== Escherichia coli hycE – Formate hydrogenlyase subunit 5 ==

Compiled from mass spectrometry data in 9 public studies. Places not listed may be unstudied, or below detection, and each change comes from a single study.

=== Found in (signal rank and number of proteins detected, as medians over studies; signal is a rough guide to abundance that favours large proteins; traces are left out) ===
• cultured cells (Escherichia coli with Eggerthella lenta): #410 of 1300 (1 study)
• biofilm: #1100 of 2400 (1 study)

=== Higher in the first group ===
• early stationary phase vs exponential phase, in Escherichia coli K-12 DH5α cells grown in M9LB medium: 6.1× (n=3)
• tusA deletion vs wild type, in Escherichia coli BW25113 cells grown anaerobically in LB with nitrate: 7.9× (n=3)
• K4M* strain vs K4e parental strain, in engineered formatotrophic Escherichia coli K4 strains: quantified only in K4M* (n=3)
• evolved K4Me2 vs K4e parental strain, in engineered formatotrophic Escherichia coli K4 strains: quantified only in K4Me2 (n=3)

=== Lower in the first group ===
• human serum vs RPMI medium, 2 h, in Escherichia coli clinical strain B36 cells: 2.1× (n=6)
• human serum vs RPMI medium, 2 h, in Escherichia coli clinical strain MS14384 cells: 3× (n=6)
• human serum vs RPMI medium, 2 h, in Escherichia coli clinical strain MS14387 cells: 3.5× (n=6)
• fur deletion vs wild type, anaerobic growth, in uropathogenic Escherichia coli CFT073 cells grown in MOPS glucose minimal medium: 3.5× (n=3)
• aerobic vs anaerobic growth, wild type, in uropathogenic Escherichia coli CFT073 cells grown in MOPS glucose minimal medium: 10× (n=3)
• exponential phase vs lag phase, in Escherichia coli K-12 DH5α cells grown in M9LB medium: 1.4× (n=3)
• nitroxoline-resistant mutant M10 vs wild type, in Escherichia coli ATCC 25922 grown to early stationary phase in Mueller-Hinton broth: 4.7× (n=4)
• 2,2'-dipyridyl (iron chelation) vs no chelator, in tusA deletion, in Escherichia coli BW25113 cells grown anaerobically in LB with nitrate: 3× (n=3)
• corramycin (0.125x MIC) vs DMSO, in Escherichia coli ATCC 25922 cells grown in LB to early stationary phase: 3.3× (n=4)